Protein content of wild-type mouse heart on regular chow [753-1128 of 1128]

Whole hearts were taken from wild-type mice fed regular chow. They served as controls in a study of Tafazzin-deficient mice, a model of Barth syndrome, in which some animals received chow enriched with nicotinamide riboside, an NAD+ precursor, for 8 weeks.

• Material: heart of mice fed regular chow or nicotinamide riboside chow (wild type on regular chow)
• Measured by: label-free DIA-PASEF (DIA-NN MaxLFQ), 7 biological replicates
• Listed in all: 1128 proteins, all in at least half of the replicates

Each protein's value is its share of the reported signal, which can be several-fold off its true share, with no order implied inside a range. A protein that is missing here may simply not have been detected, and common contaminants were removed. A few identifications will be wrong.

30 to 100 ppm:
Gene name,Accession
Acox1,Q9R0H0
Acss1,Q99NB1
Actr2,P61161
Actr3,Q99JY9
Adh5,P28474
Adk,P55264
Adprhl1,Q8BGK2
Agt,P11859
Aifm1,Q9Z0X1
Akr1a1,Q9JII6
Akr7a2,Q8CG76
Aldh1a7,O35945
Aldh4a1,Q8CHT0
Alpl,P09242
Alyref,O08583
Ank1,Q02357
Anp32b,Q9EST5
Anxa1,P10107
Apeh,Q8R146
Arpc2,Q9CVB6
Arpc3,Q9JM76
Arpp19,P56212
Art3,Q8R2G4
Atic,Q9CWJ9
Atp6v1e1,P50518
Bag2,Q91YN9
Bcam,Q9R069
Bckdha,P50136
Bcl2l13,P59017
Blvra,Q9CY64
Bola1,Q9D8S9
Bola3,Q8CEI1
Bzw2,Q91VK1
C4bpa,P08607
C6,E9Q6D8
C8b,Q8BH35
Cab39,Q06138
Cand1,Q6ZQ38
Capza1,P47753
Cav2,Q9WVC3
Cavin3,Q91VJ2
Cbr1,P48758
Cbr2,P08074
Cbr4,Q91VT4
Cbx3,P23198
Cct7,P80313
Cd200,O54901
Cd34,Q64314
Cd81,P35762
Cdc37,Q61081
Ces1d,Q8VCT4
Cfl1,P18760
Chchd1,Q9CQA6
Chp1,P61022
Cirbp,P60824
Cisd2,Q9CQB5
Clec3b,P43025
Clic4,Q9QYB1
Clns1a,Q61189
Cmc2,Q8K199
Cndp2,Q9D1A2
Cnn1,Q08091
Cnpy2,Q9QXT0
COA4,Q8BT51
Coa7,Q921H9
Col15a1,O35206
Col6a2,Q02788
Comt,O88587
Cops4,O88544
Cops5,O35864
Coq3,Q8BMS4
Coq6,Q8R1S0
Cox17,P56394
Crk,Q64010
Csnk2a1,Q60737
Ctnna1,P26231
Ctsz,Q9WUU7
Cttn,Q60598
Cyb5r3,Q9DCN2
Czib,Q8BHG2
Dctn3,Q9Z0Y1
Dhdh,Q9DBB8
Dmac2l,Q9CRA7
Dnaja2,Q9QYJ0
Dnaja3,Q99M87
Dnajb2,Q9QYI5
Dpep1,P31428
Dpysl2,O08553
Dusp3,Q9D7X3
Dync1li1,Q8R1Q8
Dynlrb1,P62627
Echdc2,Q3TLP5
Echdc3,Q9D7J9
Eci2,Q9WUR2
Eef1g,Q9D8N0
Eef2,P58252
Eif1ax,Q8BMJ3
Eif3f,Q9DCH4
Eif3j1/Eif3j2,Q3UGC7
Eif3k,Q9DBZ5
Eif4a1,P60843
Eif4b,Q8BGD9
Eif4e,P63073
Eif5,P59325
Eloc,P83940
Endog,O08600
Epb41,P48193
Epdr1,Q99M71
Ephx2,P34914
Epn1,Q80VP1
Erp29,P57759
Ethe1,Q9DCM0
F12,Q80YC5
F13b,Q07968
Fahd2a,Q3TC72
Fbln5,Q9WVH9
Fhl1,P97447
Fubp1,Q91WJ8
G3bp1,P97855
Gadd45gip1,Q9CR59
Gclc,P97494
Gdi1,P50396
Glrx3,Q9CQM9
Gnai2,P08752
Gng12,Q9DAS9
Gpx4,O70325
Grcc10,O35127
Grhpr,Q91Z53
Gstz1,Q9WVL0
Gypc,Q78HU7
H2ax/H2ac21,P27661
Hagh,Q99KB8
Hbq1b,Q3U0A6
Hdgfl3,Q9JMG7
Hdhd2,Q3UGR5
Hmgb3,O54879
Hnrnpa1,P49312
Hnrnpc,Q9Z204
Hnrnph2/Hnrnph1,P70333
Hnrnpm,Q9D0E1
Hnrnpu,Q8VEK3
Hprt1,P00493
Hscb,Q8K3A0
Hsd17b8,P50171
Hsp90aa1,P07901
Hspa4,Q61316
Hspg2,Q05793
Hypk,Q9CR41
Icam2,P35330
Idh1,O88844
Igfbp7,Q61581
Igha,P01878
Ighv1-31,A0A075B5V1
Igkv12-46,A0A140T8P6
Ilk,O55222
Impa1,O55023
Iscu,Q9D7P6
Isoc2a,P85094
Itih1,Q61702
Itih3,Q61704
Jph2,Q9ET78
Kng2,Q6S9I3
Kpnb1,P70168
Lamtor1,Q9CQ22
Lap3,Q9CPY7
Lmod2,Q3UHZ5
Lonp1,Q8CGK3
Lrg1,Q91XL1
Lrpap1,P55302
Lsm3,P62311
Lta4h,P24527
Ly6c1/Ly6c2,P0CW02
Lyrm7,Q9DA03
Lyrm9,Q3UN90
Macroh2a1,Q9QZQ8
Marcks,P26645
Mbl2,P41317
Mcee,Q9D1I5
Mcur1,Q9CXD6
Mff,Q6PCP5
Mpst,Q99J99
Mrps15,Q9DC71
Mrps26,Q80ZS3
Msn,P26041
Mtfr1l,Q9CWE0
Nans,Q99J77
Nap1l1,P28656
Naxe,Q8K4Z3
Ndufa3,Q9CQ91
Ndufaf2,Q59J78
Nebl,Q0II04
Nid2,O88322
Nt5c3a,Q9D020
Ociad1,Q9CRD0
Ola1,Q9CZ30
Otub1,Q7TQI3
Pacsin2,Q9WVE8
Pacsin3,Q99JB8
Palm,Q9Z0P4
Pam16,Q9CQV1
Papln,Q9EPX2
Pcbd2,Q9CZL5
Pcbp1,P60335
Pcbp2,Q61990
Pcca,Q91ZA3
Pdcd6,P12815
Pdia6,Q922R8
Pea15,Q62048
Pex14,Q9R0A0
Pfdn2,O70591
Pfdn5,Q9WU28
Pfkm,P47857
Pgd,Q9DCD0
Pgm5,Q8BZF8
Phpt1,Q9DAK9
Pkig,O70139
Pkp2,Q9CQ73
Plpbp,Q9Z2Y8
Pmm2,Q9Z2M7
Pnp,P23492
Podxl,Q9R0M4
Postn,Q62009
Ppa1,Q9D819
Ppp1r12b,Q8BG95
Ppp1r2,Q9DCL8
Ppp2ca/Ppp2cb,P63330
Ppp3r1,Q63810
Prkar1a,Q9DBC7
Prnp,P04925
Psmc2,P46471
Psmc4,P54775
Psmd12,Q9D8W5
Psme2,P97372
Ptgr2,Q8VDQ1
Pygb,Q8CI94
Rab1a,P62821
Rab1b/Rab1a,Q9D1G1
Rab5c/Rab5b/Rab5a,P35278
Rad23a,P54726
Rad23b,P54728
Rap1b/Rap1a,Q99JI6
Rbp1,Q00915
Rcn2,Q8BP92
Rcn3,Q8BH97
Rhoc/Rhoa,Q62159
Rmdn1,Q9DCV4
Rpia,P47968
Rpl10a,P53026
Rpl12,P35979
Rpl17,Q9CPR4
Rpl4,Q9D8E6
Rps12,P63323
Rps15,P62843
Rps17,P63276
Rps4x,P62702
Rps5,P97461
Rps7,P62082
Rps8,P62242
Rras,P10833
Rras2,P62071
Rtn2,O70622
Saa4,P31532
Scrn3,Q3TMH2
Serbp1,Q9CY58
Serpina10,Q8R121
Serpina3n,Q91WP6
Serpinb6,Q60854
Sgcb,P82349
Sgcd,P82347
Sgcg,P82348
Sgta,Q8BJU0
Sh3bgrl3,Q91VW3
Slc25a12,Q8BH59
Snrpg,P62309
Snx1,Q9WV80
Sorbs2,Q3UTJ2
Sptan1,P16546
Srsf7,Q8BL97
Ssb,P32067
Ssbp1,Q9CYR0
Ssr1,Q9CY50
Stmn1,P54227
Stx7,O70439
Synpo,Q8CC35
Tcap,O70548
Tcp1,P11983
Tesc,Q9JKL5
Tfg,Q9Z1A1
Timm10b,Q9WV96
Timm44,O35857
Tkt,P40142
Tmed10,Q9D1D4
Tmem109,Q3UBX0
Tmem43,Q9DBS1
Tomm22,Q9CPQ3
Tpm3-rs7,D3Z2H9
Tppp3,Q9CRB6
Txndc12,Q9CQU0
Txnl1,Q8CDN6
Uba1,Q02053
Ube2b,P63147
Ufm1,P61961
Uqcc2,Q9CQY6
Usp5,P56399
Vamp3/Vamp2,P63024
Vps35,Q9EQH3
Wdr1,O88342
Ybx1,P62960
Ybx3,Q9JKB3

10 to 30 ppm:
Gene,Accession
Abracl,Q4KML4
Acaa1a/Acaa1b,Q921H8
Aldh5a1,Q8BWF0
Apob,E9Q414
Arhgdib,Q61599
Atp2a2,O55143
Cacybp,Q9CXW3
Cbx1,P83917
Cfp,P11680
Ckmt1,P30275
Cpped1,Q8BFS6
Dazap1,Q9JII5
Dnaja4,Q9JMC3
Emd,O08579
Gimap4,Q99JY3
Gpsm1,Q6IR34
Gstm6,O35660
Gstm7,Q80W21
Hccs,P53702
Hddc3,Q9D114
Hp1bp3,Q3TEA8
Hsbp1,Q9CQZ1
Icam1,P13597
Isg15,Q64339
Itga7,Q61738
Khsrp,Q3U0V1
Lcat,P16301
Lmnb1,P14733
Lsm8,Q6ZWM4
Mapre1,Q61166
Mecp2,Q9Z2D6
Mesd,Q9ERE7
Mfge8,P21956
Mpc2,Q9D023
Mpi,Q924M7
Mvp,Q9EQK5
Myh1,Q5SX40
Myom1,Q62234
Napa,Q9DB05
Ogdhl,B2RXT3
Opa1,P58281
Pabpc1,P29341
Pcnp,Q6P8I4
Ppid,Q9CR16
Prkaca,P05132
Prxl2b,Q9DB60
Psmd1,Q3TXS7
Ptbp1,P17225
Qki,Q9QYS9
Rab5a,Q9CQD1
Rcn1,Q05186
Rnh1,Q91VI7
Rpl6,P47911
Rps23,P62267
RTRAF,Q9CQE8
Sfpq,Q8VIJ6
Snrpf,P62307
Sptbn1,Q62261
Stard10,Q9JMD3
Stoml2,Q99JB2
Stx12,Q9ER00
Tom1,O88746
Tubb2a/Tubb2b,Q7TMM9
Ubap2l,Q80X50
Ubqln1,Q8R317
Vapa,Q9WV55
Ywhaq,P68254